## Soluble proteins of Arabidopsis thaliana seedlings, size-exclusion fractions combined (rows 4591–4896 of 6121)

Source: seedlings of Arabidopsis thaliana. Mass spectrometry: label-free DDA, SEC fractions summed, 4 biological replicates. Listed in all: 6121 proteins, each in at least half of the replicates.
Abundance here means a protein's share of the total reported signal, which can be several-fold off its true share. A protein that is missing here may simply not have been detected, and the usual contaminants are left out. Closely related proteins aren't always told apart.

| Id | Protein name | Amount (ppm) | Found in |
| --- | --- | --- | --- |
| AT1G35190 | 2-oxoglutarate (2OG) and Fe(II)-dependent oxygenase superfamily protein | 1.3 | 4/4 |
| LACS1 | Long chain acyl-CoA synthetase 1 | 1.3 | 4/4 |
| RH30 | DEAD-box ATP-dependent RNA helicase 30 | 1.3 | 4/4 |
| AT2G17930.1 | Phosphatidylinositol 3- and 4-kinase family protein with FAT domain | 1.3 | 4/4 |
| GTL1 | Trihelix transcription factor GTL1 | 1.3 | 4/4 |
| IPS1 | Inositol-3-phosphate synthase isozyme 1 | 1.3 | 4/4 |
| IMPA9 | Importin subunit alpha-9 | 1.3 | 4/4 |
| At3g56290 | unknown protein | 1.3 | 4/4 |
| NADK3 | NADH kinase | 1.3 | 4/4 |
| PAP29 | Probable inactive purple acid phosphatase 29 | 1.3 | 4/4 |
| PHOX4 | Protein PHOX4 | 1.3 | 4/4 |
| At4g11790 | Pleckstrin homology (PH) domain superfamily protein | 1.3 | 4/4 |
| NAR1 | Protein NAR1 | 1.3 | 4/4 |
| PCO5 | Plant cysteine oxidase 5 | 1.3 | 4/4 |
| RICE2 | Protein RISC-INTERACTING CLEARING 3'-5' EXORIBONUCLEASE 2 | 1.3 | 4/4 |
| LARP1A | La-related protein 1A | 1.3 | 3/4 |
| At5g05990 | Mitochondrial glycoprotein family protein | 1.3 | 4/4 |
| matK | Maturase K | 1.3 | 4/4 |
| PIP2-1 | Aquaporin PIP2-1 | 1.3 | 4/4 |
| At3g15090 | GroES-like zinc-binding alcohol dehydrogenase family protein | 1.3 | 4/4 |
| UGT76E4 | UDP-glycosyltransferase 76E4 | 1.3 | 4/4 |
| AT5G38060 | unknown protein | 1.3 | 4/4 |
| AT1G42470.1 | Patched family protein | 1.3 | 4/4 |
| At5g01230 | S-adenosyl-L-methionine-dependent methyltransferases superfamily protein | 1.3 | 4/4 |
| PAO3 | Polyamine oxidase 3 | 1.3 | 4/4 |
| PER7 | Peroxidase 7 | 1.3 | 4/4 |
| SNL3 | Paired amphipathic helix protein Sin3-like 3 | 1.3 | 4/4 |
| At5g53330 | Ubiquitin-associated/translation elongation factor EF1B protein | 1.3 | 4/4 |
| At1g16740 | Ribosomal protein L20 | 1.3 | 4/4 |
| RPL13AC | Large ribosomal subunit protein uL13x | 1.3 | 4/4 |
| NHL3 | NDR1/HIN1-like protein 3 | 1.3 | 4/4 |
| SK1 | Shikimate kinase 1, chloroplastic | 1.3 | 4/4 |
| VIP6 | Protein CTR9 homolog | 1.3 | 4/4 |
| At1g78860 | EP1-like glycoprotein 4 | 1.3 | 4/4 |
| At5g39410 | Probable mitochondrial saccharopine dehydrogenase-like oxidoreductase At5g39410 | 1.3 | 4/4 |
| PWP2 | Periodic tryptophan protein 2 | 1.3 | 3/4 |
| GSTU6 | Glutathione S-transferase U6 | 1.2 | 4/4 |
| RUG3 | RCC1 domain-containing protein RUG3, mitochondrial | 1.2 | 4/4 |
| AT1G21080 | DNAJ heat shock N-terminal domain-containing protein | 1.2 | 4/4 |
| CXE8 | Probable carboxylesterase 8 | 1.2 | 4/4 |
| RPS17C | Small ribosomal subunit protein eS17x | 1.2 | 3/4 |
| HTH | Protein HOTHEAD | 1.2 | 4/4 |
| AT5G10630 | Translation elongation factor EF1A/initiation factor IF2gamma family protein | 1.2 | 4/4 |
| psbC | Photosystem II CP43 reaction center protein | 1.2 | 4/4 |
| PP7 | Serine/threonine-protein phosphatase 7 | 1.2 | 4/4 |
| AT2G34420.1 | photosystem II light harvesting complex gene B1B2 | 1.2 | 3/4 |
| At2g16710 | Iron-sulfur assembly protein IscA-like 1, mitochondrial | 1.2 | 4/4 |
| At2g47850 | Zinc finger CCCH domain-containing protein 32 | 1.2 | 4/4 |
| CYP21-3 | Peptidyl-prolyl cis-trans isomerase CYP21-3, mitochondrial | 1.2 | 4/4 |
| At1g23205 | Plant invertase/pectin methylesterase inhibitor superfamily protein | 1.2 | 4/4 |
| PIR | Protein PIR | 1.2 | 4/4 |
| At5g47540 | Putative MO25-like protein At5g47540 | 1.2 | 4/4 |
| AT3G29400.1 | exocyst subunit exo70 family protein E1 | 1.2 | 4/4 |
| TPR3 | Topless-related protein 3 | 1.2 | 4/4 |
| RABG3E | Ras-related protein RABG3e | 1.2 | 4/4 |
| GAMMACAL1/GAMMACAL2 | Gamma carbonic anhydrase-like 1, mitochondrial | 1.2 | 4/4 |
| At2g37680 | Glucose-induced degradation-like protein | 1.2 | 4/4 |
| NAC052 | NAC domain containing protein 52 | 1.2 | 4/4 |
| SAP2 | Zinc finger A20 and AN1 domain-containing stress-associated protein 2 | 1.2 | 4/4 |
| At4g29400 | Protein of unknown function (DUF3531) | 1.2 | 4/4 |
| At3g19810 | Large ribosomal RNA subunit accumulation protein YCED homolog 1, chloroplastic | 1.2 | 4/4 |
| RNE | Ribonuclease E/G-like protein, chloroplastic | 1.2 | 4/4 |
| DIR1 | Putative lipid-transfer protein DIR1 | 1.2 | 4/4 |
| HMGB4 | High mobility group B protein 4 | 1.2 | 4/4 |
| MPT3 | Mitochondrial phosphate carrier protein 3, mitochondrial | 1.2 | 4/4 |
| At2g01600 | Putative clathrin assembly protein At2g01600 | 1.2 | 4/4 |
| LARP6A | La-related protein 6A | 1.2 | 4/4 |
| AT1G70190 | Ribosomal protein L7/L12, oligomerisation | 1.2 | 4/4 |
| SEC5B | Exocyst complex component SEC5B | 1.2 | 4/4 |
| AT5G48240.1 | unknown protein | 1.2 | 4/4 |
| At4g23885 | unknown protein | 1.2 | 4/4 |
| At5g35740 | Carbohydrate-binding X8 domain superfamily protein | 1.2 | 4/4 |
| BIN4 | DNA-binding protein BIN4 | 1.2 | 2/4 |
| AT1G50520.1 | cytochrome P450, family 705, subfamily A, polypeptide 27 | 1.2 | 4/4 |
| GAMMACA2 | Gamma carbonic anhydrase 2, mitochondrial | 1.2 | 4/4 |
| AT5G42150.1 | Glutathione S-transferase family protein | 1.2 | 4/4 |
| At3g18295 | Protein of unknown function (DUF1639) | 1.2 | 4/4 |
| DBP | Remorin | 1.2 | 4/4 |
| APUM5 | Pumilio homolog 5 | 1.2 | 4/4 |
| LSM3A | Sm-like protein LSM3A | 1.2 | 4/4 |
| AT4G00800.1 | transducin family protein / WD-40 repeat family protein | 1.2 | 4/4 |
| ENODL8 | Early nodulin-like protein 8 | 1.2 | 4/4 |
| At4g31540 | exocyst subunit exo70 family protein G1 | 1.2 | 4/4 |
| P23-2 | Co-chaperone protein p23-2 | 1.2 | 4/4 |
| AT5G09890 | Protein kinase family protein | 1.2 | 4/4 |
| PNSL5 | Photosynthetic NDH subunit of lumenal location 5, chloroplastic | 1.2 | 4/4 |
| RS2Z32 | Serine/arginine-rich splicing factor RS2Z32 | 1.2 | 4/4 |
| At3g54130 | Ataxin-3 homolog | 1.2 | 3/4 |
| AT3G15650 | alpha/beta-Hydrolases superfamily protein | 1.2 | 4/4 |
| ZW10 | Centromere/kinetochore protein zw10 homolog | 1.2 | 4/4 |
| SNX2B | Sorting nexin 2B | 1.2 | 4/4 |
| At3g26360 | Ribosomal protein S21 family protein | 1.2 | 4/4 |
| DYW7 | Pentatricopeptide repeat-containing protein At1g19720 | 1.2 | 4/4 |
| At4g15790 | unknown protein | 1.2 | 4/4 |
| At1g27430 | GYF domain-containing protein | 1.2 | 4/4 |
| At5g42720 | Glycosyl hydrolase family 17 protein | 1.2 | 4/4 |
| PCN | WD repeat-containing protein PCN | 1.1 | 4/4 |
| ARL8D | ADP-ribosylation factor-like protein 8d | 1.1 | 4/4 |
| At1g49245 | Prefoldin chaperone subunit family protein | 1.1 | 4/4 |
| At2g40430 | Ribosome biogenesis protein NOP53 | 1.1 | 4/4 |
| At1g80720 | Mitochondrial glycoprotein family protein | 1.1 | 4/4 |
| At2g03780 | Translin family protein | 1.1 | 4/4 |
| HMGB5 | High mobility group B protein 5 | 1.1 | 4/4 |
| ndhM | NAD(P)H-quinone oxidoreductase subunit M, chloroplastic | 1.1 | 4/4 |
| MSBP1 | Membrane steroid-binding protein 1 | 1.1 | 4/4 |
| BRIX1-1 | Ribosome biogenesis protein BRX1 homolog 1 | 1.1 | 4/4 |
| KOR | Endoglucanase 25 | 1.1 | 4/4 |
| FACT | Fatty alcohol:caffeoyl-CoA acyltransferase | 1.1 | 4/4 |
| At2g29260 | Tropinone reductase homolog At2g29260, chloroplastic | 1.1 | 4/4 |
| MIP3 | Sec1 family domain-containing protein MIP3 | 1.1 | 4/4 |
| AHL19 | AT-hook motif nuclear-localized protein 19 | 1.1 | 4/4 |
| AT4G01860 | Transducin family protein / WD-40 repeat family protein | 1.1 | 4/4 |
| At3g02880 | Probable inactive receptor kinase At3g02880 | 1.1 | 4/4 |
| At2g41250 | Haloacid dehalogenase-like hydrolase (HAD) superfamily protein | 1.1 | 4/4 |
| At5g16400 | Thioredoxin F2, chloroplastic | 1.1 | 4/4 |
| PDCB3 | PLASMODESMATA CALLOSE-BINDING PROTEIN 3 | 1.1 | 4/4 |
| TOPP4 | Serine/threonine-protein phosphatase PP1 isozyme 4 | 1.1 | 4/4 |
| UGT85A4 | UDP-glycosyltransferase 85A4 | 1.1 | 4/4 |
| AT2G03640 | Nuclear transport factor 2 (NTF2) family protein with RNA binding (RRM-RBD-RNP motifs) domain | 1.1 | 3/4 |
| TOPP3 | Serine/threonine-protein phosphatase PP1 isozyme 3 | 1.1 | 4/4 |
| OST48 | Dolichyl-diphosphooligosaccharide--protein glycosyltransferase 48 kDa subunit | 1.1 | 4/4 |
| TIM13 | Mitochondrial import inner membrane translocase subunit TIM13 | 1.1 | 4/4 |
| At3g50370 | unknown protein | 1.1 | 4/4 |
| AT3G15351 | unknown protein | 1.1 | 4/4 |
| At1g07210 | Ribosomal protein S18 | 1.1 | 4/4 |
| AT1G20880 | RNA-binding (RRM/RBD/RNP motifs) family protein | 1.1 | 3/4 |
| GULLO2 | L-gulonolactone oxidase 2 | 1.1 | 4/4 |
| At5g41330 | BTB/POZ domain-containing protein At5g41330 | 1.1 | 4/4 |
| At1g49750 | Leucine-rich repeat (LRR) family protein | 1.1 | 4/4 |
| FKBP17-2 | Peptidyl-prolyl cis-trans isomerase FKBP17-2, chloroplastic | 1.1 | 4/4 |
| AL6 | PHD finger protein ALFIN-LIKE 6 | 1.1 | 4/4 |
| PRA1B4 | PRA1 family protein B4 | 1.1 | 4/4 |
| RPL18AD/RPL18A1 | Large ribosomal subunit protein eL20w | 1.1 | 4/4 |
| At3g22560 | Acyl-CoA N-acyltransferases (NAT) superfamily protein | 1.1 | 4/4 |
| At1g26761 | Arabinanase/levansucrase/invertase | 1.1 | 4/4 |
| TOL6 | TOM1-like protein 6 | 1.1 | 4/4 |
| At2g31740 | S-adenosyl-L-methionine-dependent methyltransferases superfamily protein | 1.1 | 3/4 |
| At2g29590 | Thioesterase superfamily protein | 1.1 | 4/4 |
| AT1G55140.1 | Ribonuclease III family protein | 1.1 | 3/4 |
| AIP2 | E3 ubiquitin-protein ligase AIP2 | 1.1 | 4/4 |
| HMGB2 | High mobility group B protein 2 | 1.1 | 4/4 |
| AT4G20760.1 | NAD(P)-binding Rossmann-fold superfamily protein | 1.1 | 4/4 |
| CUL3A | Cullin-3A | 1.1 | 4/4 |
| CAF1-10 | Probable CCR4-associated factor 1 homolog 10 | 1.1 | 4/4 |
| CB5-A | Cytochrome b5 isoform A | 1.1 | 4/4 |
| BHLH3 | Transcription factor bHLH3 | 1.1 | 4/4 |
| STY8 | Serine/threonine-protein kinase STY8 | 1.1 | 4/4 |
| UBP2 | Ubiquitin carboxyl-terminal hydrolase 2 | 1.1 | 4/4 |
| NOF1 | Protein NUCLEOLAR FACTOR 1 | 1.1 | 4/4 |
| RPN2 | Dolichyl-diphosphooligosaccharide--protein glycosyltransferase subunit 2 | 1.1 | 4/4 |
| At2g46560 | transducin family protein / WD-40 repeat family protein | 1.1 | 4/4 |
| TGA5 | Transcription factor TGA5 | 1.1 | 4/4 |
| ARC3 | Protein ACCUMULATION AND REPLICATION OF CHLOROPLASTS 3, chloroplastic | 1.1 | 3/4 |
| At3g02060 | ATP-dependent DNA helicase At3g02060, chloroplastic | 1.1 | 4/4 |
| At4g09340 | SPla/RYanodine receptor (SPRY) domain-containing protein | 1.1 | 4/4 |
| MBD11 | Methyl-CpG-binding domain-containing protein 11 | 1.1 | 3/4 |
| At5g12980 | Cell differentiation, Rcd1-like protein | 1.1 | 4/4 |
| At3g04930 | Probable transcription factor At3g04930 | 1.1 | 4/4 |
| ARL8B | ADP-ribosylation factor-like protein 8b | 1.1 | 4/4 |
| SDN3 | Small RNA degrading nuclease 3 | 1.1 | 4/4 |
| AT1G15420.1 |  | 1.1 | 4/4 |
| KIN14J | Kinesin-like protein KIN-14J | 1.1 | 4/4 |
| At1g02870 | FUNCTIONS IN: molecular_function unknown | 1 | 4/4 |
| MED23 | Mediator of RNA polymerase II transcription subunit 23 | 1 | 4/4 |
| AT1G29980 | Protein of unknown function, DUF642 | 1 | 4/4 |
| TFIIB1/TFIIB2 | Transcription initiation factor IIB-1 | 1 | 4/4 |
| At4g11175 | Translation initiation factor IF-1, chloroplastic | 1 | 4/4 |
| CWINV6 | Beta-fructofuranosidase, insoluble isoenzyme CWINV6 | 1 | 4/4 |
| PSBT | Photosystem II 5 kDa protein, chloroplastic | 1 | 3/4 |
| AT3G45620 | Transducin/WD40 repeat-like superfamily protein | 1 | 4/4 |
| At5g10730 | NAD(P)-binding Rossmann-fold superfamily protein | 1 | 4/4 |
| At2g46290 | Transducin/WD40 repeat-like superfamily protein | 1 | 4/4 |
| HIPL2 | HIPL2 protein | 1 | 4/4 |
| DTC | Mitochondrial dicarboxylate/tricarboxylate transporter DTC | 1 | 4/4 |
| At1g33811 | GDSL esterase/lipase At1g33811 | 1 | 4/4 |
| ENP1 | Bystin | 1 | 4/4 |
| AT1G51850.1 | Leucine-rich repeat protein kinase family protein | 1 | 4/4 |
| LARP6B | La-related protein 6B | 1 | 4/4 |
| 4CLL4 | OPC-6:CoA ligase | 1 | 4/4 |
| CRYD | Cryptochrome DASH, chloroplastic/mitochondrial | 1 | 4/4 |
| FKBP53 | Peptidyl-prolyl cis-trans isomerase FKBP53 | 1 | 3/4 |
| UBC5 | Ubiquitin-conjugating enzyme E2 5 | 1 | 4/4 |
| CYS5 | Cysteine proteinase inhibitor 5 | 1 | 4/4 |
| At4g28940 | Phosphorylase superfamily protein | 1 | 4/4 |
| XRN3 | 5'-3' exoribonuclease 3 | 1 | 4/4 |
| CRR21 | Pentatricopeptide repeat-containing protein At5g55740, chloroplastic | 1 | 4/4 |
| EDR1 | Serine/threonine-protein kinase EDR1 | 1 | 3/4 |
| CESA3 | Cellulose synthase A catalytic subunit 3 [UDP-forming] | 1 | 4/4 |
| At1g27435 | unknown protein | 1 | 4/4 |
| At3g10530 | Transducin/WD40 repeat-like superfamily protein | 1 | 4/4 |
| At1g76065 | LYR family of Fe/S cluster biogenesis protein | 1 | 4/4 |
| AT3G27610 | Nucleotidylyl transferase superfamily protein | 1 | 3/4 |
| LARP1B | La-related protein 1B | 1 | 4/4 |
| At4g36750 | Probable NAD(P)H dehydrogenase (quinone) FQR1-like 2 | 1 | 4/4 |
| At3g26760 | NAD(P)-binding Rossmann-fold superfamily protein | 1 | 4/4 |
| ULP2B | Probable ubiquitin-like-specific protease 2B | 1 | 4/4 |
| AUG1 | AUGMIN subunit 1 | 1 | 4/4 |
| At3g19240 | Vacuolar import/degradation, Vid27-related protein | 1 | 3/4 |
| ELP6 | Elongator complex protein 6 | 1 | 4/4 |
| TYRAAT1 | Arogenate dehydrogenase 1, chloroplastic | 1 | 4/4 |
| At1g05910 | ATPase family AAA domain-containing protein At1g05910 | 1 | 4/4 |
| PRT6 | E3 ubiquitin-protein ligase PRT6 | 0.99 | 4/4 |
| At5g60530 | late embryogenesis abundant protein-related / LEA protein-related | 0.99 | 4/4 |
| EMB1270 | Pentatricopeptide repeat-containing protein At3g18110, chloroplastic | 0.99 | 4/4 |
| AT1G24560.1 | unknown protein | 0.99 | 4/4 |
| At4g24340 | Phosphorylase superfamily protein | 0.99 | 4/4 |
| At5g58770 | Dehydrodolichyl diphosphate synthase 2 | 0.98 | 4/4 |
| CYP71B7 | Cytochrome P450 71B7 | 0.98 | 4/4 |
| RIBA3 | Monofunctional riboflavin biosynthesis protein RIBA 3, chloroplastic | 0.98 | 4/4 |
| AT3G56990.1 | embryo sac development arrest 7 | 0.98 | 4/4 |
| At1g12930 | ARM repeat superfamily protein | 0.98 | 4/4 |
| AHL27 | AT-hook motif nuclear-localized protein 27 | 0.98 | 4/4 |
| PME41 | Probable pectinesterase/pectinesterase inhibitor 41 | 0.98 | 4/4 |
| CUV | Pre-mRNA-splicing factor ATP-dependent RNA helicase DEAH7 | 0.97 | 4/4 |
| At5g28830 | calcium-binding EF hand family protein | 0.97 | 4/4 |
| POLA | DNA polymerase alpha catalytic subunit | 0.97 | 4/4 |
| AT5G45020 | Glutathione S-transferase family protein | 0.97 | 4/4 |
| At5g15750 | Alpha-L RNA-binding motif/Ribosomal protein S4 family protein | 0.97 | 4/4 |
| At2g16405 | Transducin/WD40 repeat-like superfamily protein | 0.97 | 4/4 |
| At5g14050 | U3 small nucleolar RNA-associated protein 18 homolog | 0.97 | 3/4 |
| At3g46490 | 2-oxoglutarate (2OG) and Fe(II)-dependent oxygenase superfamily protein | 0.96 | 4/4 |
| UBP8 | Ubiquitin carboxyl-terminal hydrolase 8 | 0.96 | 4/4 |
| At1g05720 | selenoprotein family protein | 0.96 | 4/4 |
| GCS2 | Alpha-glucosidase 2 | 0.96 | 4/4 |
| DF1 | Trihelix transcription factor DF1 | 0.95 | 4/4 |
| CATHB2 | Cathepsin B-like protease 2 | 0.95 | 4/4 |
| AT1G48620.1 | high mobility group A5 | 0.95 | 4/4 |
| At1g18980 | Germin-like protein subfamily T member 2 | 0.95 | 4/4 |
| At1g34200 | Glyceraldehyde-3-phosphate dehydrogenase-like family protein | 0.95 | 3/4 |
| At1g15125 | S-adenosyl-L-methionine-dependent methyltransferases superfamily protein | 0.94 | 4/4 |
| MTA | N(6)-adenosine-methyltransferase MT-A70-like | 0.94 | 4/4 |
| VIR | Protein virilizer homolog | 0.94 | 4/4 |
| At1g11820 | Glucan endo-1,3-beta-glucosidase 1 | 0.94 | 3/4 |
| CYP18-2 | Peptidyl-prolyl cis-trans isomerase CYP18-2 | 0.94 | 4/4 |
| UGT74E2 | UDP-glycosyltransferase 74E2 | 0.94 | 4/4 |
| At1g53645 | hydroxyproline-rich glycoprotein family protein | 0.93 | 4/4 |
| At4g36945 | PLC-like phosphodiesterases superfamily protein | 0.93 | 4/4 |
| AT2G18850 | SET domain-containing protein | 0.93 | 4/4 |
| GAD4 | Glutamate decarboxylase 4 | 0.93 | 4/4 |
| NEDP1 | NEDD8-specific protease 1 | 0.93 | 4/4 |
| At1g15810 | S15/NS1, RNA-binding protein | 0.93 | 4/4 |
| RAP74 | Transcription initiation factor IIF subunit alpha | 0.93 | 4/4 |
| At5g44450 | Alpha N-terminal protein methyltransferase 1 | 0.93 | 4/4 |
| UBP10 | Ubiquitin carboxyl-terminal hydrolase 10 | 0.93 | 4/4 |
| At3g22520 | unknown protein | 0.93 | 3/4 |
| At3g18050 | unknown protein | 0.92 | 4/4 |
| CID11 | Polyadenylate-binding protein-interacting protein 11 | 0.92 | 4/4 |
| APC8 | Anaphase-promoting complex subunit 8 | 0.92 | 4/4 |
| SRK2E | Serine/threonine-protein kinase SRK2E | 0.92 | 4/4 |
| UEV1B | Ubiquitin-conjugating enzyme E2 variant 1B | 0.92 | 4/4 |
| At3g02740 | Eukaryotic aspartyl protease family protein | 0.92 | 4/4 |
| PHR1 | Protein PHOSPHATE STARVATION RESPONSE 1 | 0.92 | 4/4 |
| EXPA1 | Expansin-A1 | 0.92 | 4/4 |
| UBP24 | Ubiquitin carboxyl-terminal hydrolase 24 | 0.92 | 4/4 |
| AT5G59210 | myosin heavy chain-related | 0.92 | 4/4 |
| AT5G43310.4 | COP1-interacting protein-related | 0.92 | 4/4 |
| FTIP4 | FT-interacting protein 4 | 0.91 | 4/4 |
| NAS4 | Probable nicotianamine synthase 4 | 0.91 | 4/4 |
| At1g79720 | Eukaryotic aspartyl protease family protein | 0.91 | 4/4 |
| JMJ31 | Lysine-specific demethylase JMJ31 | 0.91 | 4/4 |
| OSB2 | Protein OSB2, chloroplastic | 0.91 | 4/4 |
| TFIIS | Transcription elongation factor TFIIS | 0.91 | 4/4 |
| At2g14110 | Haloacid dehalogenase-like hydrolase (HAD) superfamily protein | 0.91 | 4/4 |
| SMC4 | Structural maintenance of chromosomes protein 4 | 0.91 | 4/4 |
| At5g11420 | BIIDXI-like protein At5g11420 | 0.9 | 4/4 |
| AT1G07480 | Transcription factor IIA, alpha/beta subunit | 0.9 | 4/4 |
| At3g54040 | PAR1 protein | 0.9 | 2/4 |
| At1g48660 | Auxin-responsive GH3 family protein | 0.9 | 4/4 |
| AT5G40510.1 | Sucrase/ferredoxin-like family protein | 0.9 | 4/4 |
| PEX1 | Peroxisomal ATPase PEX1 | 0.9 | 4/4 |
| At4g21770 | RNA pseudouridine synthase 6, chloroplastic | 0.9 | 4/4 |
| At5g49530 | SIN-like family protein | 0.9 | 4/4 |
| At2g44710 | RNA-binding (RRM/RBD/RNP motifs) family protein | 0.9 | 4/4 |
| AT5G10070 | RNase L inhibitor protein-related | 0.89 | 4/4 |
| At4g11270 | Transducin/WD40 repeat-like superfamily protein | 0.89 | 3/4 |
| At3g02910 | Putative gamma-glutamylcyclotransferase At3g02910 | 0.89 | 3/4 |
| At1g60620 | RNA polymerase I subunit 43 | 0.89 | 4/4 |
| RH27 | DEAD-box ATP-dependent RNA helicase 27 | 0.89 | 4/4 |
| HSFA1B | Heat stress transcription factor A-1b | 0.89 | 4/4 |
| At4g14096 | F-box/LRR-repeat protein At4g14096 | 0.89 | 4/4 |
| SMT2 | 24-methylenesterol C-methyltransferase 2 | 0.89 | 4/4 |
| SR34A | Serine/arginine-rich splicing factor SR34A | 0.89 | 3/4 |
| MFDR | NADPH:adrenodoxin oxidoreductase, mitochondrial | 0.89 | 4/4 |
| At4g33480 | unknown protein | 0.88 | 4/4 |
| At5g43440 | 1-aminocyclopropane-1-carboxylate oxidase homolog 9 | 0.88 | 4/4 |
| PRORP3 | Proteinaceous RNase P 3 | 0.87 | 4/4 |
| THO5B | THO complex subunit 5B | 0.87 | 4/4 |
| ADF5 | Actin-depolymerizing factor 5 | 0.87 | 4/4 |
| SKI2 | DExH-box ATP-dependent RNA helicase DExH11 | 0.87 | 3/4 |
| CML12 | Calmodulin-like protein 12 | 0.87 | 4/4 |
| HIPP39 | Heavy metal-associated isoprenylated plant protein 39 | 0.87 | 3/4 |
| PRA1D | PRA1 family protein D | 0.87 | 4/4 |
| AT1G66510 | AAR2 protein family | 0.87 | 3/4 |
| RNU1 | U1 small nuclear ribonucleoprotein 70 kDa | 0.87 | 4/4 |
| RH13 | DEAD-box ATP-dependent RNA helicase 13 | 0.86 | 4/4 |
| At5g15870 | glycosyl hydrolase family 81 protein | 0.86 | 4/4 |
| TIC32 | Short-chain dehydrogenase TIC 32, chloroplastic | 0.86 | 4/4 |
| At4g22485 | Bifunctional inhibitor/lipid-transfer protein/seed storage 2S albumin superfamily protein | 0.86 | 4/4 |
| MAA3 | Probable helicase MAGATAMA 3 | 0.86 | 4/4 |
| XTH8 | Probable xyloglucan endotransglucosylase/hydrolase protein 8 | 0.86 | 3/4 |
| RH24 | DEAD-box ATP-dependent RNA helicase 24 | 0.86 | 4/4 |
| RER1A | Protein RER1A | 0.86 | 4/4 |
| At1g17410 | Probable nucleoside diphosphate kinase 5 | 0.86 | 4/4 |
| AT1G24735 | S-adenosyl-L-methionine-dependent methyltransferases superfamily protein | 0.85 | 4/4 |
| MTR4 | DExH-box ATP-dependent RNA helicase DExH9 | 0.85 | 3/4 |
| RPL36A | Large ribosomal subunit protein eL36z | 0.85 | 3/4 |